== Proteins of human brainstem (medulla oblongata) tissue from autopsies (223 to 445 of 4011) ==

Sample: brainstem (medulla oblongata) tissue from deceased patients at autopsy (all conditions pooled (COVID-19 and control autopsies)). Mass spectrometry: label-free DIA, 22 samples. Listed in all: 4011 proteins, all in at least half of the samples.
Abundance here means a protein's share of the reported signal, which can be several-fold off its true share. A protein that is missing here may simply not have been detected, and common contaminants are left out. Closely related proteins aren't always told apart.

- PGM1; 0.051%
- CISD1; 0.05%
- IGKC; 0.05%
- MARCKS; 0.05%
- PDIA3; 0.05%
- FHL1; 0.05%
- UQCRC2; 0.049%
- ENPP6; 0.049%
- BCAS1; 0.049%
- PLLP; 0.049%, seen in 20 of 22
- GSTM3; 0.049%
- LHPP; 0.049%
- HSPA9; 0.049%
- ARF5; 0.048%
- ADD1; 0.048%
- ASAH1; 0.048%
- ALDH9A1; 0.048%
- HADHA; 0.048%
- ATP6V1B2; 0.048%
- SNAP25; 0.047%
- GDI2; 0.047%
- SYP; 0.047%
- ST13; 0.047%
- AUH; 0.047%
- DYNC1H1; 0.046%
- SLC25A11; 0.046%
- ATP6V1B1/ATP6V1B2; 0.046%
- ACOT13; 0.046%
- SEPTIN9; 0.045%
- GNAI1; 0.045%
- HSPA2; 0.045%
- OTUB1; 0.045%
- PPP2R1A; 0.045%
- PHGDH; 0.045%
- CFL1; 0.044%
- ATP5MF; 0.043%, seen in 20 of 22
- CADM2; 0.042%
- GPM6A; 0.042%
- PARK7; 0.042%
- PGD; 0.042%
- SLC1A3; 0.042%
- NIPSNAP1; 0.042%
- FABP7; 0.042%
- GYG1; 0.042%
- EIF4A1/EIF4A2; 0.042%
- APOD; 0.041%
- CALR; 0.041%
- IDH2; 0.041%
- ABAT; 0.041%
- GNAI2; 0.041%
- SLC1A2; 0.041%
- ARPC4; 0.041%
- DLD; 0.041%
- BSG; 0.041%
- GNB2; 0.04%
- RHOB; 0.04%
- SLC4A4; 0.04%
- NPEPPS; 0.04%
- FABP3; 0.04%
- EPPK1/PLEC; 0.04%
- PPIB; 0.04%
- PHB2; 0.039%
- KBTBD11; 0.039%
- SERPINA3; 0.039%
- LAMP2; 0.039%
- FTH1; 0.039%
- RHOA; 0.039%
- TPPP; 0.039%
- SNTA1; 0.039%
- SSBP1; 0.039%
- RPS25; 0.038%
- SYNGR3; 0.038%
- VAT1L; 0.038%
- VCP; 0.038%
- ECHS1; 0.038%
- DDAH1; 0.038%
- ALAD; 0.037%
- CALM1/CALM2/CALM3; 0.037%
- SERPINA1; 0.037%
- PPP2CB/PPP2CA; 0.037%
- CANX; 0.036%
- RAP1BL/RAP1B/RAP1A; 0.036%
- HSPA6; 0.036%
- NAPB; 0.036%
- ETFB; 0.036%
- GPX4; 0.036%
- DPYSL5; 0.036%
- S100B; 0.036%
- DSTN; 0.036%
- ARL8A/ARL8B; 0.036%
- BLVRB; 0.036%
- GLUL; 0.035%
- NDUFA9; 0.035%
- SUCLG1; 0.035%
- SERPINB6; 0.035%
- AP2M1; 0.035%
- GNAQ; 0.035%
- SLC44A1; 0.035%
- ALDH1A1; 0.035%
- CRYL1; 0.035%
- CYB5R3; 0.035%
- ACTA1; 0.034%
- ESD; 0.034%
- SLC44A2; 0.034%
- AHCY; 0.034%
- PDHA1; 0.034%
- PDHB; 0.034%
- GAP43; 0.034%
- NTM; 0.034%
- TPM3; 0.034%
- ANLN; 0.034%
- RAB5C; 0.033%
- PSAP; 0.033%
- RHOG; 0.033%
- MAP1A; 0.033%
- CDC42; 0.033%
- RTN1; 0.033%
- NIPSNAP2; 0.033%
- PDXK; 0.033%
- PHYHIPL; 0.032%
- SEPTIN4; 0.032%
- SKP1; 0.032%
- NDUFS3; 0.032%
- SLC6A11; 0.032%
- NAPA; 0.032%
- RAB3A; 0.032%
- HAGH; 0.032%
- TMT1A; 0.032%
- RAB18; 0.032%
- GNG7; 0.032%
- DLAT; 0.032%
- HP/HPR; 0.032%, seen in 21 of 22
- LAP3; 0.031%
- LSAMP; 0.031%
- DLST; 0.031%
- SUCLA2; 0.031%
- SYPL1; 0.031%
- STMN1; 0.031%
- IGHG2; 0.031%, seen in 18 of 22
- CADM3; 0.031%
- GLO1; 0.031%
- ACTR1A; 0.031%
- LYNX1; 0.03%
- NDUFS1; 0.03%
- IDH3A; 0.03%
- IGHA1; 0.03%
- COL1A2; 0.03%
- UGP2; 0.03%
- AKR1C3/AKR1C2/AKR1C1; 0.03%
- UBA1; 0.03%
- IGSF8; 0.03%
- PEA15; 0.03%
- BCAN; 0.03%
- SCCPDH; 0.03%
- DNM1; 0.029%
- CFL2; 0.029%
- SEC13; 0.029%
- RPL27A; 0.029%
- PIP4K2A; 0.029%
- EPHX1; 0.029%
- GNAS; 0.029%
- CCT8; 0.029%
- SVIP; 0.029%
- NDUFV1; 0.028%
- TXN; 0.028%
- SLC25A6; 0.028%
- COL1A1; 0.028%
- CRYM; 0.028%
- PHB1; 0.028%
- SFXN1; 0.028%
- ALDH5A1; 0.028%
- RAB5B; 0.028%
- ATP6V1H; 0.028%
- AHSA1; 0.028%
- SLC12A2; 0.028%
- RAB6B; 0.027%
- EEF2; 0.027%
- PFKP; 0.027%
- ACTR2; 0.027%
- ACTR1B/ACTR1A; 0.027%
- AARS1; 0.027%
- EPDR1; 0.027%
- CYCS; 0.027%
- CRMP1; 0.026%
- RALA; 0.026%
- PTPA; 0.026%
- CAPZB; 0.026%
- RPL22; 0.026%
- PLPP3; 0.026%
- HPRT1; 0.026%
- RAB2A/RAB2B; 0.026%
- MAPRE2; 0.026%
- TBCB; 0.026%
- ATL1; 0.026%
- HSPB1; 0.025%
- ARL6IP5; 0.025%
- TUBB4B/TUBB2A/TUBB2B; 0.025%, seen in 20 of 22
- ARPC2; 0.025%
- ADD3; 0.025%
- PLEKHB1; 0.025%
- PRPS2/PRPS1; 0.025%
- CYRIB; 0.025%
- HNRNPA2B1; 0.025%
- RPL8; 0.025%
- RPS9; 0.024%
- DDX39A/DDX39B; 0.024%
- MGST3; 0.024%
- NDUFA4; 0.024%
- ATP5F1E/ATP5F1EP2; 0.024%
- BDH2; 0.024%
- RAB6A; 0.024%
- NDUFA10; 0.024%
- FGB; 0.024%
- ENOPH1; 0.024%
- RAB1A; 0.024%
- ATP6V0A1; 0.024%
- VSNL1; 0.024%
- AKR7A2; 0.023%
- COX7A2; 0.023%
- SOD2; 0.023%
- CCT2; 0.023%
- CAND1; 0.023%
- MAPK3; 0.023%